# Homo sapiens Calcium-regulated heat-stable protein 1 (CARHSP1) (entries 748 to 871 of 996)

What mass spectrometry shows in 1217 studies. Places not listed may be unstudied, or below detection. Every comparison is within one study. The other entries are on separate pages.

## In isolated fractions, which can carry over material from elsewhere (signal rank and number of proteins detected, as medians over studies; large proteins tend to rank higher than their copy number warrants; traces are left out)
iPSC-derived astrocytes, extracellular vesicles [#710 of 3600 (1 study)]
16HBE14o- cells, microvesicles (Homo sapiens with Mycobacteroides abscessus) [#790 of 4500 (1 study)]
MDA-MB-231 cells, cytosol [#800 of 4200 (1 study)]
Jurkat cells, extracellular vesicles [#790 of 4100 (2 studies, 730 to 850)]
virions (Zaire ebolavirus with Homo sapiens) [#740 of 3300 (1 study)]
A549 cells, late endosomes (Homo sapiens with Influenza A virus) [#1100 of 7200 (1 study)]
KE-37 cells, centrosomes [#700 of 3000 (1 study)]
fibroblasts, cytosol (Homo sapiens with Murine respirovirus) [#1100 of 5900 (1 study)]
LS1034 cells, culture medium [#1100 of 5700 (1 study)]
neuroblastoma xenograft, plasma membrane [#940 of 4400 (1 study)]
fibroblasts, cytosol [#1100 of 6100 (1 study)]
virions (Human betaherpesvirus 5 with Homo sapiens) [#760 of 2800 (1 study)]
NB-EBC1 cells, plasma membrane [#1100 of 5000 (1 study)]
hippocampus, lysis buffer extract [#1000 of 4300 (1 study)]
NGP cells, plasma membrane [#1200 of 5500 (1 study)]
HEK293 cells, cytosol [#940 of 3500 (1 study)]
amniotic fluid, extracellular vesicles [#950 of 3400 (1 study)]
NLF cells, plasma membrane [#1100 of 4300 (1 study)]
engineered vascular tissue, ECM-enriched extract (guanidine) [#1500 of 7800 (1 study)]
iPSC-derived motor neurons, synaptosomes [#980 of 3300 (1 study)]
brain white matter, myelin [#1100 of 4600 (1 study)]
foreskin fibroblasts, cytoplasm [#1400 of 5900 (1 study)]
SW480 cells, culture medium [#1300 of 5100 (1 study)]
NBL-S cells, plasma membrane [#1300 of 4800 (1 study)]
SH-SY5Y cells, plasma membrane [#1300 of 4600 (1 study)]
SK-N-BE(2)-C cells, plasma membrane [#1300 of 4900 (1 study)]
engineered vascular tissue, soluble extract [#1800 of 8100 (1 study)]

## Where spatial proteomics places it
cytosol [U2OS cells, Flp-In 293 cells, HFFF2 cells, HEK293 cells, iNeurons, CFBE41o- cells, A549 cells]
dense cytosol [MRC-5 cells, fibroblasts]
cytoplasm [MRC-5 cells, fibroblasts]

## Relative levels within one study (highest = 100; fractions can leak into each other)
haematopoietic and lymphoid cancer cell lines 100, stomach cancer cell lines 52, autonomic ganglia cancer cell lines 47, bone cancer cell lines 46, down to pleura cancer cell lines 20
HCC1569 cells 100, HCC70 cells 98, LCC2 cells 81, MCF7 cells 78, down to BT-549 cells 53
HCC1937 cells 100, SUM185PE cells 91, MDA-MB-468 cells 87, MDA-MB-453 cells 79, down to HCC2157 cells 35
hepatocytes 100, liver sinusoidal endothelial cells 45, hepatic stellate cells 28, Kupffer cells 11
induced pluripotent stem cells 100, embryoid bodies 86, foreskin fibroblasts 52
RS4;11 cells 100, EOL-1 cells 49, KG-1a cells 47, UT-7 cells 43, down to Kasumi-1 cells 11
A375 cells 100, SK-MEL-1 cells 76, SK-MEL-3 cells 61, G-361 cells 52, down to SH-4 cells 39
COR-L24 cells 100, TT cells 48, SU.86.86 cells 13, KYSE-270 cells 10
dorsal subventricular zone 100, lateral ganglionic eminence 53, cerebellar cortex 48, cerebral cortex 45, down to spinal cord 24
fractions of trophectoderm stem cells: extracellular vesicles 100, whole 49
Jurkat cells 100, CAL-33 cells 36, SK-N-AS cells 32, HEK293T cells 25
U2OS cells 100, RPE1 cells 73, HEK293T cells 53, HCT116 cells 45
HepG2 cells 100, Hep3B cells 83, HLF cells 72, Huh7 cells 65, down to HuH-1 cells 26
Jurkat cells 100, SK-MEL-2 cells 90, MCF7 cells 68, NCI-H2030 cells 57, down to SK-MEL-147 cells 31
AsPC-1 cells 100, Panc 10.05 cells 95, HPAC cells 81, MIA PaCa-2 cells 73, down to SW1990 cells 14
HepG2 cells 100, Hep3B cells 83, HLF cells 72, PH5CM-LTb1 cells 66, down to HuH-1 cells 26
SH-SY5Y cells 100, NLF cells 69, NBL-S cells 46
PANC-1 cells 100, PANC-1 and stellate cell co-culture 98, pancreatic stellate cells 49
KURAMOCHI cells 100, SK-OV-3 cells 73, IGROV1 cells 71, NIH:OVCAR-3 cells 65, down to ES-2 cells 18
fractions of MDA-MB-231 cells: small extracellular vesicles 100, motile vesicles 89, blebbisomes 66, large extracellular vesicles 46

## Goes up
human A375 melanoma cells | gemcitabine (20 nM, 24 h) vs untreated | 2-fold (n=3)
human A375 melanoma cells | vemurafenib (24 h) vs untreated | 1.5-fold (n=3)
human stem cell-derived lung alveolar type II epithelial cells | nsp15 H235A EndoU mutant vs wild-type SARS-CoV-2 (72 h) | 1.8-fold (n=3)
human ASC/TERT1 adipose-derived mesenchymal stem cells carrying an empty vector | osteogenic induction for 14 days vs growth medium (day 0), mock control cells | 2.2-fold (n=3)
primary human brain astrocytes cultured from healthy cortical tissue | SARS-CoV-2 infection vs mock | 2-fold (n=3)
primary human brain astrocytes cultured from healthy cortical tissue | HIV-1 and SARS-CoV-2 co-infection vs mock | 1.6-fold (n=3)
human BT-549 breast cancer cells vs human MCF-10A breast epithelial cells | BT-549 triple-negative breast cancer cells vs non-tumorigenic MCF-10A cells | 9.1-fold (n=9)
human C3A hepatocellular carcinoma cells | 3D culture vs 2D culture | 1.5-fold (n=3)
human Calu-3 cells | SARS-CoV-2 infection (24 h) vs mock | 1.6-fold (n=3)
colon tissue from colorectal cancer patients | colorectal cancer tumor vs adjacent normal tissue | 1.7-fold (n=45)
cultured human cells | FBL knockdown vs scrambled control, 48 h | 1.3-fold (n=3)
cultured human cells | FBL knockdown vs scrambled control, 96 h | 1.8-fold (n=3)
pan-cytokeratin-positive keratinocytes laser-microdissected from FFPE skin biopsies of people | toxic epidermal necrolysis vs healthy skin | 3.6-fold (n=5)
FACS-sorted erythroid cells from in vitro differentiation of human CD34+ hematopoietic stem and progenitor cells | polychromatophilic stage vs late basophilic stage | 1.5-fold (n=4)
human GSC456 glioblastoma stem cells | YRDC knockdown vs control knockdown, both in high threonine medium | 1.4-fold (n=4)
human H460 lung cancer cells | TM9SF2 knockdown vs non-targeting shRNA control | 1.6-fold (n=3)
human HCCLM3 hepatocellular carcinoma cells | TGFB1 (10 ng/mL, 48 h) vs untreated | 1.5-fold (n=3)
CD34-positive hematopoietic stem cells from mobilized peripheral blood of healthy donors, expanded in vitro | 14 days on 2D polystyrene vs day 0 | 1.8-fold (n=4)
CD34-positive hematopoietic stem cells from mobilized peripheral blood of healthy donors, expanded in vitro | 14 days on 3D PDMS scaffolds vs day 0 | 2-fold (n=4)
human Huh7 hepatoma cells | MERS-CoV infection (24 h) vs mock | 1.9-fold (n=3)
human imBMEP-A immortalized bone marrow erythroid progenitor cells | day 7 vs day 0 of differentiation | 3.4-fold (n=8)
human hiPSC-derived Ngn2-induced neurons vs human hiPSCs | Ngn2-induced neurons (18 days) vs hiPSCs | 1.5-fold (n=2)
human induced pluripotent stem cells 201B7 vs human dermal fibroblasts HDF1388 in culture | iPSC 201B7 vs parental dermal fibroblasts | 2.4-fold (n=3)
laser-microdissected inner epidermis (excluding stratum corneum) of human skin biopsies | lesional vs non-lesional skin of psoriasis patients | 2.5-fold (n=8)
laser-microdissected inner epidermis (excluding stratum corneum) of human skin biopsies | lesional psoriasis skin vs healthy control skin | 3.1-fold (n=8)
human Ff-I01 iPSCs differentiated into hepatocyte-like cells in 2D culture | day 4 of differentiation vs day 0 iPSCs | 2-fold (n=2)
human Ff-I01 iPSCs differentiated into hepatocyte-like cells in 2D culture | day 7 of differentiation vs day 0 iPSCs | 1.5-fold (n=3)
human Ff-I01 iPSCs differentiated into hepatocyte-like cells in 2D culture | day 9 of differentiation vs day 0 iPSCs | 1.7-fold (n=3)
iPSC-derived kidney organoids at day 20 of differentiation | hypoxia (1% O2, 48 h) vs normoxia at day 20 | 1.5-fold (n=4)
human LNCaP cells | compound T (48 h) vs DMSO | 1.7-fold (n=3)
human LUHMES cells differentiated towards neurons in culture | day 15 of differentiation vs day 0, wild type | 3.2-fold (n=3)
human MCF7 breast cancer cells | STARD7 shRNA knockdown vs control shRNA | 2.3-fold (n=3)
human MDA-MB-231 breast cancer cells vs human MCF-10A breast epithelial cells | MDA-MB-231 triple-negative breast cancer cells vs non-tumorigenic MCF-10A cells | 8-fold (n=9)
WHO grade I meningioma tumour tissue from patients | formalin-fixed paraffin-embedded vs fresh frozen preservation | 1.9-fold (n=8)
human PANC-1 pancreatic cancer cells | RMC-7977 (168 h) vs DMSO | 1.7-fold (n=3)
laser-microdissected cells from formalin-fixed prostate tissue of a patient with signet ring cell carcinoma | signet ring carcinoma cells vs non-cancerous epithelial cells | 3-fold (n=3)
human RD embryonal rhabdomyosarcoma cells | STAU1 knockdown vs control | 1.7-fold (n=3)
human RPE1 cells arrested in G1 with palbociclib | palbociclib alone (enlarged) vs palbociclib plus Torin1 for 6 days | 1.5-fold (n=3)
in vitro differentiated human SGBS adipocytes | 10 µM TBBPA vs DMSO (8 days) | 2.2-fold (n=4)
human SH-SY5Y neuroblastoma cells | retinoic acid (7 days) vs vehicle | 1.6-fold (n=3)
sonicate fluid from arthroplasty components removed at revision surgery from people | periprosthetic joint infection vs non-infectious arthroplasty failure | 2.4-fold (n=24)
human SW1222 colorectal cancer cells | hypoxia vs normoxia, both at pH 7.4 | 1.8-fold (n=3)
post-mortem middle temporal lobe grey matter from human donors | early-onset Alzheimer's disease vs age-matched cognitively unimpaired younger controls | 1.8-fold (n=11)
human U1 promonocytic cells latently infected with HIV-1 | DON plus prostratin vs untreated | 1.3-fold (n=3)
tissue-engineered human veins | reconditioning with whole blood vs decellularized | 2-fold (n=15)

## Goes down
human 22Rv1 prostate cancer cells vs human RWPE-1 benign prostate epithelial cells | 22Rv1 prostate cancer cells vs benign RWPE-1 cells, both in MEM | 1.8-fold (n=3)
human A549 lung adenocarcinoma cells | bleomycin (60 ug/mL, 72 h) vs DMSO control | 1.7-fold (n=5)
human A549 lung carcinoma cells | cisplatin vs dimethylformamide vehicle | 1.6-fold (n=5)
extracellular vesicles isolated from human amniotic fluid | term vs second trimester gestation | 1.8-fold (n=6)
primary B cells isolated from human peripheral blood and cultured | EBV infection (2 days) vs uninfected | 1.4-fold (n=3)
human bone marrow reticulocytes vs human circulating reticulocytes isolated from peripheral blood | bone marrow (immature) reticulocytes vs circulating reticulocytes | 1.8-fold (n=4)
primary chronic lymphocytic leukemia B cells from peripheral blood of patients, cultured ex vivo | 48 h after BCR stimulation vs before stimulation | 1.8-fold (n=6)
adipocytes differentiated in culture from stromal vascular fraction cells of human subcutaneous adipose tissue | rosiglitazone vs solvent control | 3.2-fold (n=7)
esophageal biopsies from humans | Barrett's esophagus vs normal esophagus | 2.2-fold (n=5)
human HCT116 colorectal cancer cells | BRG1 knockout after 8 months vs early time point | 1.4-fold (n=2)
human HEK293 cells | MRPS31 knockout vs wild type | 1.5-fold (n=4)
human HEK293 cells | ATP5F1B knockout vs wild type | 1.5-fold (n=3)
human HEK293T cells | MG132 vs DMSO in complete medium | 1.8-fold (n=4)
human HEK293T cells | MG132 vs DMSO in cysteine-free medium | 2.1-fold (n=4)
human HFF-1 foreskin fibroblasts | HCMV infection (72 h) vs mock, in wild-type cells | 1.9-fold (n=4)
human HFF-1 foreskin fibroblasts | HCMV infection (72 h) vs mock, in ZAP knockout cells | 1.7-fold (n=4)
human HFFF-TERT fibroblasts | MG132 (from 2 h after infection) vs no MG132, in vaccinia virus infection at 12 h | 1.3-fold (n=3)
human HT-29 colorectal adenocarcinoma cells | 25 µM mitragynine (24 h) vs DMSO vehicle | 1.6-fold (n=5)
human HT-29 colorectal adenocarcinoma cells | 50 µM mitragynine (24 h) vs DMSO vehicle | 2-fold (n=5)
induced hepatocytes differentiated from human iPSCs in culture vs human induced pluripotent stem cells | induced hepatocytes vs iPSCs, both control | 1.7-fold (n=5)
H9 human embryonic stem cells differentiating into induced neurons by NGN2 induction | day 1 vs day 0 of neuronal differentiation | 1.4-fold (n=2)
H9 human embryonic stem cells differentiating into induced neurons by NGN2 induction | day 2 vs day 0 of neuronal differentiation | 1.4-fold (n=2)
H9 human embryonic stem cells differentiating into induced neurons by NGN2 induction | day 4 vs day 0 of neuronal differentiation | 1.5-fold (n=2)
H9 human embryonic stem cells differentiating into induced neurons by NGN2 induction | day 6 vs day 0 of neuronal differentiation | 1.6-fold (n=2); this study has 3 more such comparisons
human iPSC-derived cells carrying doxycycline-inducible NGN2, cultured feeder-free | day 14 of neuronal induction vs undifferentiated iPSCs | 1.5-fold (n=3)
human induced pluripotent stem cells differentiated into keratinocytes in culture | passage 0 vs day 17 of differentiation | 2.8-fold (n=5)
human KOLF2.1J iPSCs differentiated into neurons in culture | day 3 of neuronal differentiation vs undifferentiated iPSCs | 1.6-fold (n=5)
human NGN3-inducible iPSC-derived neurons (NGN3m line) differentiated in culture | day 5 vs day 0 of doxycycline-induced NGN3 differentiation | 1.7-fold (n=3)
human NGN3-inducible iPSC-derived neurons (NGN3m line) differentiated in culture | day 5 vs day 3 of doxycycline-induced NGN3 differentiation | 1.5-fold (n=3)